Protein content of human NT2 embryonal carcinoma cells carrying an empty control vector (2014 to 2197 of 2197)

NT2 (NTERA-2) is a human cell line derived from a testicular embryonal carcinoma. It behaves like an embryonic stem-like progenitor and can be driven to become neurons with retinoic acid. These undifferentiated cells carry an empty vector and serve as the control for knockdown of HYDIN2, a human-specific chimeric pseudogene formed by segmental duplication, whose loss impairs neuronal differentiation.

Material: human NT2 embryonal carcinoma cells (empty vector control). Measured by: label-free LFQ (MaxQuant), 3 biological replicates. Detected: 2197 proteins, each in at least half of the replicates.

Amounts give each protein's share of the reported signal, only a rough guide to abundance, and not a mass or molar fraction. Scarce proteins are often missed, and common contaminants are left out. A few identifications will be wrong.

- ADPGK, ADP-dependent glucokinase; 13 ppm, seen in 2 of 3
- GSTK1, Glutathione S-transferase kappa 1; 13 ppm, seen in 2 of 3
- DNAJC2, DnaJ homolog subfamily C member 2; 13 ppm, seen in 2 of 3
- TYMS, Thymidylate synthase; 13 ppm, seen in 2 of 3
- PHF3, PHD finger protein 3; 13 ppm, seen in 2 of 3
- CLIP2, CAP-Gly domain-containing linker protein 2; 13 ppm
- FADS2, Acyl-CoA 6-desaturase; 13 ppm, seen in 2 of 3
- THAP11, THAP domain-containing protein 11; 13 ppm, seen in 2 of 3
- CCDC97, Coiled-coil domain-containing protein 97; 13 ppm, seen in 2 of 3
- AGL, Glycogen debranching enzyme; 13 ppm, seen in 2 of 3
- FERMT2, Fermitin family homolog 2; 13 ppm, seen in 2 of 3
- WAPL, Wings apart-like protein homolog; 13 ppm, seen in 2 of 3
- MED28, Mediator of RNA polymerase II transcription subunit 28; 13 ppm, seen in 2 of 3
- TMED2, Transmembrane emp24 domain-containing protein 2; 12 ppm, seen in 2 of 3
- KRT7, Keratin, type II cytoskeletal 7; 12 ppm, seen in 2 of 3
- PEF1, Peflin; 12 ppm, seen in 2 of 3
- TTC19, Tetratricopeptide repeat protein 19, mitochondrial; 12 ppm, seen in 2 of 3
- PRMT3, Protein arginine N-methyltransferase 3; 12 ppm, seen in 2 of 3
- ZNF281, Zinc finger protein 281; 12 ppm, seen in 2 of 3
- MORC3, MORC family CW-type zinc finger protein 3; 12 ppm, seen in 2 of 3
- MRPS26, Small ribosomal subunit protein mS26; 12 ppm, seen in 2 of 3
- MRPL43, Large ribosomal subunit protein mL43; 12 ppm, seen in 2 of 3
- ARID4B, AT-rich interactive domain-containing protein 4B; 12 ppm, seen in 2 of 3
- RAMAC/RAMACL, RNA guanine-N7 methyltransferase activating subunit; 12 ppm, seen in 2 of 3
- MTX2, Metaxin-2; 12 ppm
- B2M, Beta-2-microglobulin; 12 ppm, seen in 2 of 3
- AASDHPPT, L-aminoadipate-semialdehyde dehydrogenase-phosphopantetheinyl transferase; 12 ppm, seen in 2 of 3
- STRN3, Striatin-3; 12 ppm, seen in 2 of 3
- MED22, Mediator of RNA polymerase II transcription subunit 22; 12 ppm, seen in 2 of 3
- POLD3, DNA polymerase delta subunit 3; 12 ppm, seen in 2 of 3
- BID, BH3-interacting domain death agonist; 12 ppm, seen in 2 of 3
- TBL2, Transducin beta-like protein 2; 12 ppm, seen in 2 of 3
- GOPC, Golgi-associated PDZ and coiled-coil motif-containing protein; 12 ppm, seen in 2 of 3
- GTF2E2, Transcription initiation factor IIE subunit beta; 12 ppm, seen in 2 of 3
- CLIC6, Chloride intracellular channel protein 6; 12 ppm, seen in 2 of 3
- DUSP23, Dual specificity protein phosphatase 23; 12 ppm, seen in 2 of 3
- MRPS30, Large ribosomal subunit protein mL65; 12 ppm, seen in 2 of 3
- LSG1, Large subunit GTPase 1 homolog; 12 ppm, seen in 2 of 3
- CCDC117, Coiled-coil domain-containing protein 117; 12 ppm, seen in 2 of 3
- EMC3, ER membrane protein complex subunit 3; 11 ppm, seen in 2 of 3
- OGFR, Opioid growth factor receptor; 11 ppm, seen in 2 of 3
- LYN, Tyrosine-protein kinase Lyn; 11 ppm, seen in 2 of 3
- SDC4, Syndecan-4; 11 ppm
- HDHD2, Haloacid dehalogenase-like hydrolase domain-containing protein 2; 11 ppm, seen in 2 of 3
- CHD7, Chromodomain-helicase-DNA-binding protein 7; 11 ppm, seen in 2 of 3
- GOLGA3, Golgin subfamily A member 3; 11 ppm, seen in 2 of 3
- MACROH2A2, Core histone macro-H2A.2; 11 ppm, seen in 2 of 3
- KIAA0319L, Dyslexia-associated protein KIAA0319-like protein; 11 ppm, seen in 2 of 3
- YTHDC1, YTH domain-containing protein 1; 11 ppm, seen in 2 of 3
- TMEM41A, Transmembrane protein 41A; 11 ppm, seen in 2 of 3
- PDLIM5, PDZ and LIM domain protein 5; 11 ppm, seen in 2 of 3
- USP15, Ubiquitin carboxyl-terminal hydrolase 15; 11 ppm, seen in 2 of 3
- PEPD, Xaa-Pro dipeptidase; 11 ppm, seen in 2 of 3
- COQ9, Ubiquinone biosynthesis protein COQ9, mitochondrial; 11 ppm, seen in 2 of 3
- SSBP3/SSBP2, Single-stranded DNA-binding protein 3; 10 ppm, seen in 2 of 3
- NOL7, U3 small nucleolar RNA-associated protein NOL7; 10 ppm, seen in 2 of 3
- ACY1, Aminoacylase-1; 10 ppm, seen in 2 of 3
- MCCC2, Methylcrotonoyl-CoA carboxylase beta chain, mitochondrial; 10 ppm, seen in 2 of 3
- KNOP1, Lysine-rich nucleolar protein 1; 10 ppm, seen in 2 of 3
- NGDN, Neuroguidin; 10 ppm, seen in 2 of 3
- ERLIN1, Erlin-1; 10 ppm, seen in 2 of 3
- CHMP2B, Charged multivesicular body protein 2b; 10 ppm, seen in 2 of 3
- OSTF1, Osteoclast-stimulating factor 1; 10 ppm, seen in 2 of 3
- YME1L1, ATP-dependent zinc metalloprotease YME1L1; 9.9 ppm, seen in 2 of 3
- SNIP1, Smad nuclear-interacting protein 1; 9.9 ppm
- SLU7, Pre-mRNA-splicing factor SLU7; 9.9 ppm, seen in 2 of 3
- USP36, Ubiquitin carboxyl-terminal hydrolase 36; 9.9 ppm, seen in 2 of 3
- LSM6, U6 snRNA-associated Sm-like protein LSm6; 9.8 ppm, seen in 2 of 3
- KNTC1, Kinetochore-associated protein 1; 9.8 ppm, seen in 2 of 3
- RBBP6, E3 ubiquitin-protein ligase RBBP6; 9.7 ppm, seen in 2 of 3
- CAPN2, Calpain-2 catalytic subunit; 9.7 ppm, seen in 2 of 3
- DHX16, Pre-mRNA-splicing factor ATP-dependent RNA helicase DHX16; 9.6 ppm, seen in 2 of 3
- CEP85, Centrosomal protein of 85 kDa; 9.6 ppm, seen in 2 of 3
- PDE12, 2',5'-phosphodiesterase 12; 9.6 ppm, seen in 2 of 3
- KIF21A, Kinesin-like protein KIF21A; 9.5 ppm, seen in 2 of 3
- TACC2, Transforming acidic coiled-coil-containing protein 2; 9.3 ppm, seen in 2 of 3
- IVD, Isovaleryl-CoA dehydrogenase, mitochondrial; 9.1 ppm, seen in 2 of 3
- NXN, Nucleoredoxin; 9.1 ppm, seen in 2 of 3
- MRPL23, Large ribosomal subunit protein uL23m; 9 ppm, seen in 2 of 3
- GEMIN5, Gem-associated protein 5; 8.9 ppm, seen in 2 of 3
- PIK3R4, Phosphoinositide 3-kinase regulatory subunit 4; 8.9 ppm, seen in 2 of 3
- IPO8, Importin-8; 8.9 ppm, seen in 2 of 3
- PINX1/SOX7, PIN2/TERF1-interacting telomerase inhibitor 1; 8.8 ppm, seen in 2 of 3
- PXN, Paxillin; 8.7 ppm, seen in 2 of 3
- SDHA, Succinate dehydrogenase [ubiquinone] flavoprotein subunit, mitochondrial; 8.7 ppm, seen in 2 of 3
- ACSL4, Long-chain-fatty-acid--CoA ligase 4; 8.7 ppm, seen in 2 of 3
- SCAF8, SR-related and CTD-associated factor 8; 8.4 ppm, seen in 2 of 3
- NDUFAF4, NADH dehydrogenase [ubiquinone] 1 alpha subcomplex assembly factor 4; 8.3 ppm, seen in 2 of 3
- NUDT16L1, Tudor-interacting repair regulator protein; 8.3 ppm, seen in 2 of 3
- GPATCH8, G patch domain-containing protein 8; 8.3 ppm, seen in 2 of 3
- PRKAG1, 5'-AMP-activated protein kinase subunit gamma-1; 8.3 ppm, seen in 2 of 3
- PPP1R18, Phostensin; 8.2 ppm, seen in 2 of 3
- RER1, Protein RER1; 8.1 ppm, seen in 2 of 3
- TIPRL, TIP41-like protein; 8.1 ppm, seen in 2 of 3
- SEC24B, Protein transport protein Sec24B; 7.9 ppm, seen in 2 of 3
- ZNF483, Zinc finger protein 483; 7.9 ppm, seen in 2 of 3
- SNCG, Gamma-synuclein; 7.8 ppm, seen in 2 of 3
- SNX8, Sorting nexin-8; 7.7 ppm, seen in 2 of 3
- DDX20, Probable ATP-dependent RNA helicase DDX20; 7.7 ppm, seen in 2 of 3
- ELP2, Elongator complex protein 2; 7.7 ppm, seen in 2 of 3
- LIMS1/LIMS2, LIM and senescent cell antigen-like-containing domain protein 1; 7.7 ppm, seen in 2 of 3
- ZFP36L2, mRNA decay activator protein ZFP36L2; 7.7 ppm, seen in 2 of 3
- EXOSC8, Exosome complex component RRP43; 7.6 ppm, seen in 2 of 3
- SLK, STE20-like serine/threonine-protein kinase; 7.4 ppm, seen in 2 of 3
- HIRIP3, HIRA-interacting protein 3; 7.3 ppm, seen in 2 of 3
- MON2, Protein MON2 homolog; 7.3 ppm, seen in 2 of 3
- ATPAF1, ATP synthase mitochondrial F1 complex assembly factor 1; 7.2 ppm, seen in 2 of 3
- UBR5, E3 ubiquitin-protein ligase UBR5; 7.2 ppm, seen in 2 of 3
- DCUN1D5, DCN1-like protein 5; 7 ppm, seen in 2 of 3
- SUZ12, Polycomb protein SUZ12; 7 ppm, seen in 2 of 3
- RANGRF, Ran guanine nucleotide release factor; 7 ppm, seen in 2 of 3
- NLE1, Notchless protein homolog 1; 6.9 ppm, seen in 2 of 3
- SEC61A1, Protein transport protein Sec61 subunit alpha isoform 1; 6.8 ppm, seen in 2 of 3
- SCCPDH, Saccharopine dehydrogenase-like oxidoreductase; 6.8 ppm, seen in 2 of 3
- KHDC4, KH homology domain-containing protein 4; 6.7 ppm, seen in 2 of 3
- EIF2B1, Translation initiation factor eIF2B subunit alpha; 6.6 ppm, seen in 2 of 3
- ATRX, Transcriptional regulator ATRX; 6.6 ppm, seen in 2 of 3
- TNRC6B, Trinucleotide repeat-containing gene 6B protein; 6.5 ppm, seen in 2 of 3
- ARIH2, E3 ubiquitin-protein ligase ARIH2; 6.5 ppm, seen in 2 of 3
- PHF8, Histone lysine demethylase PHF8; 6.5 ppm, seen in 2 of 3
- ZFAND5, AN1-type zinc finger protein 5; 6.4 ppm, seen in 2 of 3
- NCAPD3, Condensin-2 complex subunit D3; 6.4 ppm, seen in 2 of 3
- COPZ1, Coatomer subunit zeta-1; 6.4 ppm, seen in 2 of 3
- RILPL1, RILP-like protein 1; 6.3 ppm, seen in 2 of 3
- PBXIP1, Pre-B-cell leukemia transcription factor-interacting protein 1; 6.2 ppm, seen in 2 of 3
- PEX14, Peroxisomal membrane protein PEX14; 6.2 ppm, seen in 2 of 3
- HBS1L, HBS1-like protein; 6.2 ppm, seen in 2 of 3
- DCAKD, Dephospho-CoA kinase domain-containing protein; 6.2 ppm, seen in 2 of 3
- SPATS2, Spermatogenesis-associated serine-rich protein 2; 6.2 ppm, seen in 2 of 3
- CHMP1A, Charged multivesicular body protein 1a; 6.2 ppm, seen in 2 of 3
- IPO11, Importin-11; 6.2 ppm, seen in 2 of 3
- SRPRA, Signal recognition particle receptor subunit alpha; 6.1 ppm, seen in 2 of 3
- CDKN2AIP, CDKN2A-interacting protein; 6 ppm, seen in 2 of 3
- ACBD6, Acyl-CoA-binding domain-containing protein 6; 6 ppm, seen in 2 of 3
- C1orf198, Uncharacterized protein C1orf198; 6 ppm, seen in 2 of 3
- FBLIM1, Filamin-binding LIM protein 1; 6 ppm, seen in 2 of 3
- PRKACB, cAMP-dependent protein kinase catalytic subunit beta; 5.9 ppm, seen in 2 of 3
- PPP4C, Serine/threonine-protein phosphatase 4 catalytic subunit; 5.7 ppm, seen in 2 of 3
- ISCU, Iron-sulfur cluster assembly enzyme ISCU; 5.7 ppm, seen in 2 of 3
- ATG9A, Autophagy-related protein 9A; 5.6 ppm, seen in 2 of 3
- ZNF384, Zinc finger protein 384; 5.5 ppm, seen in 2 of 3
- SETD1A, Histone-lysine N-methyltransferase SETD1A; 5.3 ppm, seen in 2 of 3
- CCDC91, Coiled-coil domain-containing protein 91; 5.2 ppm, seen in 2 of 3
- PTPN23, Tyrosine-protein phosphatase non-receptor type 23; 5.2 ppm, seen in 2 of 3
- MLH1, DNA mismatch repair protein Mlh1; 5.1 ppm, seen in 2 of 3
- ROCK2, Rho-associated protein kinase 2; 4.9 ppm, seen in 2 of 3
- SH3GLB2, Endophilin-B2; 4.8 ppm, seen in 2 of 3
- NFS1, Cysteine desulfurase; 4.6 ppm, seen in 2 of 3
- SLAIN2, SLAIN motif-containing protein 2; 4.5 ppm, seen in 2 of 3
- TRAFD1, TRAF-type zinc finger domain-containing protein 1; 4.5 ppm, seen in 2 of 3
- ZNF787, Zinc finger protein 787; 4.1 ppm, seen in 2 of 3
- S100A16, Protein S100-A16; 4.1 ppm, seen in 2 of 3
- SNX1, Sorting nexin-1; 3.8 ppm, seen in 2 of 3
- OSBPL11, Oxysterol-binding protein-related protein 11; 3.6 ppm, seen in 2 of 3
- GGA2, ADP-ribosylation factor-binding protein GGA2; 3.6 ppm, seen in 2 of 3
- DCAF13, DDB1- and CUL4-associated factor 13; 3.6 ppm, seen in 2 of 3
- TMEM214, Transmembrane protein 214; 3.5 ppm, seen in 2 of 3
- SOX13, Transcription factor SOX-13; 3.4 ppm, seen in 2 of 3
- SLC16A3, Monocarboxylate transporter 4; 3.4 ppm, seen in 2 of 3
- TXNL4A, Thioredoxin-like protein 4A; 3.4 ppm, seen in 2 of 3
- PCCB, Propionyl-CoA carboxylase beta chain, mitochondrial; 3.3 ppm, seen in 2 of 3
- SVIL, Supervillin; 3.3 ppm, seen in 2 of 3
- ZNF462, Zinc finger protein 462; 3.2 ppm, seen in 2 of 3
- SPINDOC, Spindlin interactor and repressor of chromatin-binding protein; 3.2 ppm, seen in 2 of 3
- TMF1, TATA element modulatory factor; 3.2 ppm, seen in 2 of 3
- KANK2, KN motif and ankyrin repeat domain-containing protein 2; 3.2 ppm, seen in 2 of 3
- CPD, Carboxypeptidase D; 2.8 ppm, seen in 2 of 3
- ZNF598, E3 ubiquitin-protein ligase ZNF598; 2.7 ppm, seen in 2 of 3
- UBE2M, NEDD8-conjugating enzyme Ubc12; 2.6 ppm, seen in 2 of 3
- JMJD1C, Probable JmjC domain-containing histone demethylation protein 2C; 2.6 ppm, seen in 2 of 3
- CLCC1, Chloride channel CLIC-like protein 1; 2.3 ppm, seen in 2 of 3
- PLOD2, Procollagen-lysine,2-oxoglutarate 5-dioxygenase 2; 2.3 ppm, seen in 2 of 3
- WNK3, Serine/threonine-protein kinase WNK3; 2.2 ppm, seen in 2 of 3
- LGALS3BP, Galectin-3-binding protein; 2.2 ppm, seen in 2 of 3
- RFX5, DNA-binding protein RFX5; 2.1 ppm, seen in 2 of 3
- CDK12, Cyclin-dependent kinase 12; 2.1 ppm, seen in 2 of 3
- CYP20A1, Cytochrome P450 20A1; 1.7 ppm, seen in 2 of 3
- SCAF1, Splicing factor, arginine/serine-rich 19; 1.5 ppm, seen in 2 of 3
- ZNF217, Zinc finger protein 217; 1.4 ppm, seen in 2 of 3
- KIAA1217, Sickle tail protein homolog; 1.3 ppm, seen in 2 of 3
- WFS1, Wolframin; 1.3 ppm, seen in 2 of 3
- ARMC10, Armadillo repeat-containing protein 10; 1.2 ppm, seen in 2 of 3
- IRGQ, Immunity-related GTPase family Q protein; 1.2 ppm, seen in 2 of 3
- ZC4H2, Zinc finger C4H2 domain-containing protein; 0.84 ppm, seen in 2 of 3